**Proteome of whole adult Daphnia magna (rows 1–243 of 4377)**

Whole adult water fleas (Daphnia magna), a freshwater crustacean widely used in ecotoxicology, were digested and analysed by label-free data-independent acquisition. Protein identities were assigned against the Daphnia magna reference proteome, in which many entries are named only by domain or predicted similarity.

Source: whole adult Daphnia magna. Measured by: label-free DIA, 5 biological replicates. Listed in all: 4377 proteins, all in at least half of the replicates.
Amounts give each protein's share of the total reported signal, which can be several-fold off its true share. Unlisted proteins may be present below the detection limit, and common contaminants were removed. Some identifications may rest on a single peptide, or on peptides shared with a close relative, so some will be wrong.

1. APZ42_030366, Vitellogenin domain-containing protein [A0A164NU47]; 30000 ppm
2. APZ42_014823, Gastrotropin [A0A162NXP2]; 27000 ppm
3. APZ42_007246, VWFD domain-containing protein [A0A164FEL7]; 25000 ppm
4. APZ42_034044, Superoxide dismutase [A0A164KEM1]; 22000 ppm
5. dmagvtg1, Superoxide dismutase [Q1JUB1]; 18000 ppm
6. APZ42_014822, Myelin P2 protein [A0A162NXQ0]; 17000 ppm
7. APZ42_024143, Myosin heavy chain [A0A162DGC9]; 16000 ppm
8. APZ42_016145, Uncharacterized protein [A0A162NPJ9]; 15000 ppm
9. APZ42_034043, Superoxide dismutase [A0A164KEC2]; 13000 ppm
10. APZ42_033978, VWFD domain-containing protein [A0A164KJQ5]; 13000 ppm
11. APZ42_001569, VWFD domain-containing protein [A0A164IW71]; 12000 ppm
12. APZ42_030553, Arginine kinase [A0A0A7CK57]; 12000 ppm
13. APZ42_004153, DUF1943 domain-containing protein [A0A164H8I7]; 11000 ppm
14. APZ42_001606, Uncharacterized protein [A0A164IVB1]; 11000 ppm
15. APZ42_019721, Chymotrypsin-like protein [A0A164XNK5]; 10000 ppm
16. APZ42_019515, Cytoplasmatic actin [A0A164Y941]; 9800 ppm
17. APZ42_007869, Vitellogenin domain-containing protein [A0A164F1A5]; 9400 ppm
18. APZ42_030615, Apolipophorins [A0A0P5VMR4]; 8900 ppm
19. APZ42_021034, Putative Muscle LIM protein Mlp84B [A0A164WXI1]; 8700 ppm
20. APZ42_022446, Tubulin beta chain [A0A0P5JQ43]; 7300 ppm
21. APZ42_001840, Glyceraldehyde-3-phosphate dehydrogenase [A0A164IPR9]; 6800 ppm
22. APZ42_016903, ATP synthase subunit beta [A0A165A8G2]; 6500 ppm
23. APZ42_014825, Gastrotropin [A0A162NXN3]; 6200 ppm
24. APZ42_002789, Vitellogenin domain-containing protein [A0A164I1F8]; 6200 ppm
25. dmagvtg2, Superoxide dismutase [Q1JUB2]; 6200 ppm
26. APZ42_030196, VWFD domain-containing protein [A0A164NZA9]; 5900 ppm
27. APZ42_011061, Myosin essential light chain [A0A162D0B8]; 5600 ppm
28. APZ42_019722, Jonah 65Aiv [A0A164XNI7]; 5600 ppm
29. APZ42_018876, Trypsin [A0A164YWG9]; 5400 ppm
30. APZ42_016539, ADP/ATP translocase [A0A165AHA5]; 5300 ppm
31. APZ42_030246, ATP synthase subunit alpha [A0A164NWW6]; 5100 ppm
32. APZ42_004696, Uncharacterized protein [A0A162BZX3]; 5000 ppm
33. APZ42_008709, Uncharacterized protein [A0A164EGF3]; 4900 ppm
34. APZ42_004430, Uncharacterized protein [A0A164H2H0]; 4500 ppm
35. APZ42_010249, Vitellogenin domain-containing protein [A0A162CXE0]; 4300 ppm
36. APZ42_024609, Myosin heavy chain [A0A162DET1]; 4300 ppm
37. APZ42_015037, Epididymal secretory protein E1 [A0A162P5E9]; 4000 ppm
38. APZ42_001739, Poly(U)-specific endoribonuclease [A0A164IS63]; 3800 ppm
39. APZ42_021677, Fructose-bisphosphate aldolase [A0A0P5VU19]; 3600 ppm
40. APZ42_033506, Transgelin [A0A164L2F8]; 3400 ppm
41. APZ42_020541, Glutamate dehydrogenase [A0A164X753]; 3200 ppm
42. APZ42_011329, HEAT shock 70 kDa protein cognate 4 [A0A0P5ZG64]; 3100 ppm
43. APZ42_012792, Gelsolin [A0A162REA6]; 3100 ppm
44. APZ42_032291, Chymotrypsin BI [A0A0P5N6D1]; 3100 ppm
45. APZ42_032290, 40S ribosomal protein S3a [A0A0P6GF78]; 3100 ppm
46. APZ42_001605, Uncharacterized protein [A0A164IVC2]; 3000 ppm
47. APZ42_016912, Lipocln_cytosolic_FA-bd_dom domain-containing protein [A0A165A919]; 3000 ppm
48. APZ42_018910, Voltage-dependent anion-selective channel [A0A164YXS2]; 2900 ppm
49. APZ42_009054, Uncharacterized protein [A0A164E8P8]; 2900 ppm
50. APZ42_020907, Isocitrate dehydrogenase [A0A164X3A6]; 2800 ppm
51. APZ42_008191, Protein disulfide-isomerase [A0A164ETD6]; 2700 ppm
52. APZ42_015114, Filamin-B [A0A162P7G4]; 2700 ppm
53. APZ42_030109, 60S ribosomal protein L27a [A0A0N8AJS4]; 2600 ppm
54. APZ42_007254, Uncharacterized protein [A0A164FEH4]; 2600 ppm
55. APZ42_018874, Trypsin [A0A162CGT5]; 2600 ppm
56. APZ42_017189, Sulfotransferase family cytosolic 1B member [A0A164ZQL2]; 2500 ppm
57. APZ42_020697, 116 kDa U5 small nuclear ribonucleoprotein component protein [A0A0P6GST7]; 2500 ppm
58. APZ42_032630, 40S ribosomal protein S25 [A0A164LS39]; 2400 ppm
59. APZ42_020211, Heat shock protein 83 [A0A0P5YMF1]; 2300 ppm
60. APZ42_011455, 60S ribosomal protein L10 [A0A162SQH9]; 2300 ppm
61. APZ42_018873, Ribosomal protein L15 [A0A0P5R999]; 2300 ppm
62. APZ42_028158, chitinase [A0A164QJW9]; 2300 ppm
63. EOG090X0JV9, 40S ribosomal protein S18 [A0A4Y7MMK5]; 2300 ppm
64. APZ42_025173, Paramyosin [A0A0P5GEN8]; 2300 ppm
65. APZ42_020149, Calreticulin [A0A0P6EVW0]; 2200 ppm
66. APZ42_020435, 40S ribosomal protein S6 [A0A164XHJ3]; 2100 ppm
67. APZ42_024246, 40S ribosomal protein SA [A0A0P4YZE6]; 2100 ppm
68. APZ42_034483, Histone domain-containing protein [A0A162CAU6]; 2100 ppm
69. APZ42_022505, Di-domain hemoglobin [A0A0P5EB26]; 2100 ppm
70. APZ42_023525, 40S ribosomal protein S14 [A0A164USA1]; 2100 ppm
71. APZ42_024306, C-type lectin domain family 6 member A [A0A0N8D9R5]; 2100 ppm
72. APZ42_032855, L-lactate dehydrogenase [A0A164LZ80]; 2000 ppm
73. EOG090X0BSC, Triosephosphate isomerase [A0A0P5Z6D0]; 2000 ppm
74. APZ42_033832, Hemocyte protein-glutamine gamma-glutamyltransferase [A0A164KNE3]; 2000 ppm
75. APZ42_015072, Troponin T [A0A162P6C3]; 2000 ppm
76. APZ42_017640, 60S ribosomal protein L12 [A0A0P5ZZ99]; 2000 ppm
77. APZ42_018388, 2-phospho-D-glycerate hydro-lyase [A0A164Z6I1]; 2000 ppm
78. APZ42_022561, C-type lectin ctl-mannose binding [A0A0P5Z2V5]; 2000 ppm
79. APZ42_025063, 14-3-3 protein zeta/delta [A0A0P6A896]; 2000 ppm
80. APZ42_000364, Glyco_hydro_18 domain-containing protein [A0A164JQB6]; 2000 ppm
81. APZ42_015452, 40S ribosomal protein S28 [A0A162PI22]; 1900 ppm
82. APZ42_023862, Peroxiredoxin 1 [A0A0N7ZR52]; 1900 ppm
83. APZ42_032598, Testin [A0A164LQG6]; 1900 ppm
84. APZ42_001431, Vitellogenin fused with superoxide dismutase [A0A162C7M7]; 1900 ppm
85. APZ42_034372, Neprilysin [A0A164K4K6]; 1900 ppm
86. APZ42_022677, Putative Cuticular protein analogous to peritrophins 3-C [A0A164VQM0]; 1900 ppm
87. APZ42_025534, 40S ribosomal protein S20 [A0A0P6ASM3]; 1800 ppm
88. APZ42_019802, Guanine nucleotide-binding protein subunit beta protein [A0A0P5SH31]; 1800 ppm
89. APZ42_030435, 60S ribosomal protein L14 [A0A0P5P3W2]; 1800 ppm
90. APZ42_014978, ATP synthase-coupling factor 6, mitochondrial [A0A162P3A2]; 1700 ppm
91. APZ42_028276, 60S ribosomal protein L23a [A0A0P5KPE5]; 1700 ppm
92. APZ42_012228, Chitin-binding type-2 domain-containing protein [A0A162S9F3]; 1700 ppm
93. APZ42_015493, 60S ribosomal protein L13 [A0A162PJL4]; 1600 ppm
94. APZ42_018779, Peritrophic matrix protein [A0A0P5ZHH4]; 1600 ppm
95. APZ42_017912, 40S ribosomal protein S8 [A0A164ZFN5]; 1600 ppm
96. APZ42_013183, DOMON domain-containing protein [A0A162R365]; 1600 ppm
97. APZ42_003141, GH18 domain-containing protein [A0A164HSY6]; 1600 ppm
98. APZ42_000799, DNA repair protein REV1 [A0A164JDA9]; 1600 ppm
99. APZ42_004897, 40S ribosomal protein S2 [A0A0P4Z4H9]; 1600 ppm
100. APZ42_020540, 40S ribosomal protein S26 [A0A0P5LR85]; 1600 ppm
101. APZ42_020436, Alpha-1,4 glucan phosphorylase [A0A164XHS0]; 1600 ppm
102. APZ42_028773, 60S ribosomal protein L35 [A0A162D6P6]; 1600 ppm
103. APZ42_024487, Translationally-controlled tumor protein homolog [A0A0P5CPE7]; 1500 ppm
104. APZ42_031944, Malate dehydrogenase [A0A0P5EZ88]; 1500 ppm
105. APZ42_014695, 60S ribosomal protein L7a [A0A162PNC8]; 1500 ppm
106. APZ42_005893, Putative Glyceraldehyde-3-phosphate dehydrogenase 2 [A0A164G774]; 1400 ppm
107. APZ42_015735, HEAT shock protein beta-1 [A0A162N9S9]; 1400 ppm
108. EOG090X09YS, 60S ribosomal protein L5 [A0A0P4Y7K1]; 1400 ppm
109. EOG090X0438, Protein disulfide-isomerase [A0A4Y7MFH5]; 1400 ppm
110. APZ42_012031, 14-3-3 protein epsilon [A0A0P4YC34]; 1400 ppm
111. APZ42_031689, 40S ribosomal protein S27 [A0A164MKK9]; 1400 ppm
112. APZ42_022726, Transketolase protein 2 [A0A164VRQ8]; 1400 ppm
113. APZ42_012706, Peptidylprolyl isomerase [A0A162RJQ1]; 1400 ppm
114. APZ42_011124, Myelin P2 protein [A0A162T3B4]; 1400 ppm
115. APZ42_019106, Putative Basement membrane-specific heparan sulfate proteoglycan core protein [A0A164YKH6]; 1400 ppm
116. APZ42_017709, Citrate synthase [A0A162CJG4]; 1300 ppm
117. APZ42_018064, Cofilin/actin-depolymerizing factor [A0A162CIH3]; 1300 ppm
118. APZ42_028560, Cytochrome c oxidase polypeptide Va [A0A0P5Z8T7]; 1300 ppm
119. APZ42_030989, Cytochrome c oxidase subunit 4 [A0A0P5TLY1]; 1300 ppm
120. APZ42_027105, Reverse transcriptase domain-containing protein [A0A164RNZ9]; 1300 ppm
121. APZ42_019948, ATP synthase subunit [A0A164XV54]; 1300 ppm
122. APZ42_018875, Putative Ovochymase-2 [A0A164YWG1]; 1300 ppm
123. APZ42_012230, Chitin deacetylase 1 [A0A0P5EJV0]; 1300 ppm
124. APZ42_026803, Mitochondrial-processing peptidase subunit beta [A0A164RZD6]; 1300 ppm
125. APZ42_019517, Vacuolar proton pump subunit B [A0A0P6IW21]; 1300 ppm
126. APZ42_029106, 60S ribosomal protein L34 [A0A0P5HBD4]; 1300 ppm
127. APZ42_027626, Ig-like domain-containing protein [A0A164R668]; 1200 ppm
128. APZ42_028670, 40S ribosomal protein S7 [A0A0P5Z386]; 1200 ppm
129. APZ42_023860, 60S acidic ribosomal protein P2 [A0A162DFT0]; 1200 ppm
130. APZ42_028620, Phosphate carrier protein, mitochondrial [A0A0P6HC98]; 1200 ppm
131. APZ42_017558, Chitin binding peritrophin-A [A0A164ZY01]; 1200 ppm
132. APZ42_017553, Chitin-binding type-2 domain-containing protein [A0A164ZXZ4]; 1200 ppm
133. APZ42_013827, Alpha-actinin, sarcomeric [A0A162QG52]; 1200 ppm
134. APZ42_016289, Malate dehydrogenase [A0A0P6AFG0]; 1200 ppm
135. APZ42_021342, Filamin-B [A0A164WRQ5]; 1200 ppm
136. APZ42_022611, Sodium/potassium-transporting ATPase subunit alpha [A0A164VN38]; 1200 ppm
137. APZ42_013388, Putative Basement membrane-specific heparan sulfate proteoglycan core protein [A0A162QYY2]; 1200 ppm
138. APZ42_032685, Gram-negative bacteria-binding protein [A0A0P5Z2Y2]; 1100 ppm
139. APZ42_028520, 3'-phosphoadenosine-5'-phosphosulfate synthase [A0A0P5DSH3]; 1100 ppm
140. APZ42_020911, Death-associated protein 1 [A0A164X4C9]; 1100 ppm
141. APZ42_033118, 40S ribosomal protein S16 [A0A164LEN9]; 1100 ppm
142. APZ42_024575, Catalase [A0A164U0B2]; 1100 ppm
143. APZ42_020542, Nucleoside diphosphate kinase [A0A0P6GKQ5]; 1100 ppm
144. APZ42_034294, Elongation factor 1-beta [A0A0P5ZJA1]; 1100 ppm
145. APZ42_022970, Transcription factor BTF3 [A0A164VD06]; 1100 ppm
146. APZ42_018778, Cytochrome c oxidase subunit 5B [A0A164YUD5]; 1100 ppm
147. APZ42_032059, ATP synthase subunit b [A0A0P5RJ58]; 1100 ppm
148. APZ42_033122, Prostaglandin D2 synthase-like protein [A0A164LEK4]; 1100 ppm
149. APZ42_024008, Glucosamine-6-phosphate isomerase [A0A0P5XS92]; 1100 ppm
150. APZ42_029688, 40S ribosomal protein S3 [A0A0P6GD48]; 1100 ppm
151. APZ42_026094, Carboxypeptidase B [A0A164SH35]; 1000 ppm
152. APZ42_020439, MD-2-related lipid-recognition protein [A0A0P4Y6H4]; 1000 ppm
153. APZ42_014828, Uncharacterized protein [A0A162NX03]; 1000 ppm
154. APZ42_017594, 60S ribosomal protein L13a [A0A0P5FAD4]; 1000 ppm
155. APZ42_018891, Phaedra 2 [A0A0P5ZER3]; 1000 ppm
156. APZ42_016540, Metalloendopeptidase [A0A165AHH6]; 1000 ppm
157. APZ42_017010, Brain chitinase and chia [A0A0P5VMY1]; 1000 ppm
158. APZ42_011504, Annexin [A0A0P5DVB2]; 1000 ppm
159. APZ42_010974, Ribosomal protein L19 [A0A0P5E5M0]; 1000 ppm
160. APZ42_025466, Cuticle protein [A0A164T1M5]; 1000 ppm
161. APZ42_004263, Uncharacterized protein [A0A164H653]; 1000 ppm
162. APZ42_033974, Carboxypeptidase A4 [A0A164KJJ2]; 990 ppm
163. APZ42_020910, Glutamine gamma-glutamyltransferase Z [A0A164X3J0]; 980 ppm
164. APZ42_021732, Membrane glycoprotein lig-1 [A0A164WHE7]; 970 ppm
165. APZ42_019354, 40S ribosomal protein S21 [A0A164YIG8]; 970 ppm
166. APZ42_006126, Protein disulfide-isomerase [A0A162CS54]; 970 ppm
167. APZ42_011665, 60S ribosomal protein L7 [A0A162SW78]; 970 ppm
168. APZ42_016906, Lipocln_cytosolic_FA-bd_dom domain-containing protein [A0A165A927]; 970 ppm
169. APZ42_017126, Clip-domain serine protease [A0A164ZPB9]; 960 ppm
170. APZ42_033466, Zinc carboxypeptidase A 1 [A0A164L0N8]; 960 ppm
171. APZ42_033869, 60S ribosomal protein L27 [A0A164KPF5]; 960 ppm
172. APZ42_013387, Adenosylhomocysteinase [A0A162QZK2]; 960 ppm
173. APZ42_020699, Aldehyde dehydrogenase family 8 member A1 [A0A164XCD8]; 960 ppm
174. APZ42_032261, Nucleoside diphosphate kinase [A0A0N8AWK5]; 960 ppm
175. APZ42_024849, Peptidylprolyl isomerase [A0A164TML5]; 950 ppm
176. APZ42_030836, 40S ribosomal protein S11 [A0A164NEG3]; 950 ppm
177. APZ42_033651, 60S ribosomal protein L23 [A0A164KSY0]; 940 ppm
178. APZ42_027908, Myophilin [A0A164QYW9]; 940 ppm
179. APZ42_025965, 60S ribosomal protein L11 [A0A0P5VF79]; 930 ppm
180. APZ42_026920, 60S ribosomal protein L24 [A0A0P5ZHU4]; 930 ppm
181. APZ42_016083, ATP synthase subunit O, mitochondrial [A0A0P5ZL33]; 930 ppm
182. APZ42_001132, Endocuticle structural glycoprotein SgAbd-1 [A0A164J5N3]; 930 ppm
183. APZ42_022333, Ferritin [A0A164VFG7]; 930 ppm
184. APZ42_022503, Globin domain-containing protein [A0A164VL79]; 920 ppm
185. APZ42_022329, Ferritin [A0A0P5T847]; 920 ppm
186. APZ42_022407, DOMON domain-containing protein [A0A0N8AZ81]; 900 ppm
187. APZ42_028913, Dodeca-satellite-binding protein 1 [A0A164Q2E4]; 900 ppm
188. EOG090X0RAK, Protein transport protein Sec61 subunit beta [A0A162Q6H7]; 880 ppm
189. APZ42_030946, Pyruvate kinase [A0A162DCG0]; 880 ppm
190. APZ42_029977, Troponin I [A0A162D3V6]; 880 ppm
191. APZ42_013588, Coagulation factor XIII A chain [A0A162QMC7]; 880 ppm
192. APZ42_017865, Calponin [A0A164ZE12]; 870 ppm
193. APZ42_030436, Troponin C [A0A164NRE1]; 870 ppm
194. ef1a1, Elongation factor 1-alpha [I7H430]; 860 ppm
195. APZ42_019847, Signal sequence receptor subunit delta [A0A162CMD0]; 850 ppm
196. APZ42_018185, Translocating chain-associated membrane protein [A0A0P6GCW7]; 850 ppm
197. APZ42_020908, Glutamine gamma-glutamyltransferase E [A0A164X3I0]; 850 ppm
198. APZ42_018662, Thioredoxin domain-containing protein [A0A164YQP7]; 840 ppm
199. APZ42_022783, Myosin-2 essential light chain [A0A0P5PCD4]; 840 ppm
200. APZ42_022725, 60S ribosomal protein L26 [A0A164VSA2]; 840 ppm
201. APZ42_015073, Flightin [A0A162P5T5]; 840 ppm
202. APZ42_017795, 60S ribosomal protein L31 [A0A164ZK03]; 840 ppm
203. APZ42_033282, 60S ribosomal protein L30 [A0A164L7P5]; 840 ppm
204. APZ42_029558, ADP-ribosylation factor [A0A0P5SFB8]; 840 ppm
205. APZ42_013204, Cytochrome c-2 [A0A162R4J2]; 830 ppm
206. APZ42_024963, Heat shock 70 kDa protein cognate [A0A0P5T7J5]; 820 ppm
207. APZ42_018607, 60S ribosomal protein L36 [A0A164YPQ2]; 810 ppm
208. APZ42_030247, Troponin C [A0A164NWR7]; 810 ppm
209. EOG090X0I21, 40S ribosomal protein S15a [A0A0P5R635]; 810 ppm
210. APZ42_014827, Uncharacterized protein [A0A162NXM9]; 810 ppm
211. APZ42_027865, 40S ribosomal protein S30 [A0A164R027]; 810 ppm
212. APZ42_023535, Galectin [A0A0P5ZIK3]; 810 ppm
213. APZ42_005662, Uncharacterized protein [A0A164GBS9]; 800 ppm
214. APZ42_013303, Phosphoglycerate kinase [A0A0P5YYS5]; 800 ppm
215. APZ42_012127, Integrator complex subunit 5 [A0A162S5Q1]; 800 ppm
216. APZ42_030647, 60S ribosomal protein L32 [A0A0P6H3B6]; 800 ppm
217. EOG090X0JXG, EOG090X0JXG [A0A164SBK9]; 780 ppm
218. APZ42_034295, 60 kDa heat shock protein, mitochondrial [A0A0P5WDI2]; 780 ppm
219. APZ42_007546, 40S ribosomal protein S9 [A0A0N7ZMP9]; 770 ppm
220. APZ42_021347, Putative Chondroitin proteoglycan-2 [A0A164WRK2]; 770 ppm
221. APZ42_014336, 40S ribosomal protein S23 [A0A0P5I1W0]; 770 ppm
222. APZ42_028734, Uncharacterized protein [A0A162D6G3]; 770 ppm
223. APZ42_029533, 60S ribosomal L22 1-like protein [A0A164PP21]; 770 ppm
224. APZ42_028674, Cytochrome b-c1 complex subunit 6 [A0A164QBM0]; 770 ppm
225. APZ42_012654, Alphabet [A0A162RKC5]; 770 ppm
226. APZ42_021839, Aconitate hydratase, mitochondrial [A0A0P5ZIG4]; 760 ppm
227. APZ42_019803, 60S ribosomal protein L6 [A0A164XQZ9]; 750 ppm
228. APZ42_016314, DOMON domain-containing protein [A0A165AD33]; 750 ppm
229. EOG090X0A8G, 60S ribosomal protein L8 [A0A0P5E433]; 750 ppm
230. APZ42_016345, Aspartate aminotransferase [A0A0P5G423]; 750 ppm
231. APZ42_029275, H(+)-transporting two-sector ATPase [A0A0P5EA36]; 740 ppm
232. Eno, 2-phospho-D-glycerate hydro-lyase [C0L8N0]; 740 ppm
233. APZ42_015082, Flightin-like protein [A0A162P5R4]; 740 ppm
234. APZ42_016407, Putative Serine/threonine-protein kinase 35 [A0A165AEX2]; 740 ppm
235. APZ42_012790, 40S ribosomal protein S9 [A0A0N7ZMP9]; 730 ppm
236. APZ42_019947, Proactivator polypeptide [A0A164XVQ5]; 730 ppm
237. APZ42_027369, Eukaryotic translation initiation factor 5A [A0A164RJF6]; 730 ppm
238. APZ42_025432, Pyruvate carboxylase [A0A164T2H0]; 720 ppm
239. APZ42_034296, 10 kDa heat shock protein, mitochondrial [A0A0P5Q1P8]; 700 ppm
240. APZ42_019729, Chymotrypsin-like protein [A0A0N8CRR2]; 700 ppm
241. APZ42_024508, Histone H1.0-like protein [A0A0P5XPU9]; 700 ppm
242. APZ42_023159, 40S ribosomal protein S24 [A0A164V889]; 700 ppm
243. EOG090X03O4, DSec61alpha [A0A4Y7MJL9]; 700 ppm

Vitellogenin-domain and VWFD-domain proteins, which make up yolk in reproducing females, dominate the top of the list. Daphnia vitellogenins carry a superoxide dismutase-like domain, which is why vitellogenin genes appear here under superoxide dismutase names. Muscle proteins such as myosin heavy chain, arginine kinase (the invertebrate phosphagen kinase) and a muscle LIM protein are also prominent, as are gut proteases and fatty acid-binding proteins annotated as gastrotropin and myelin P2.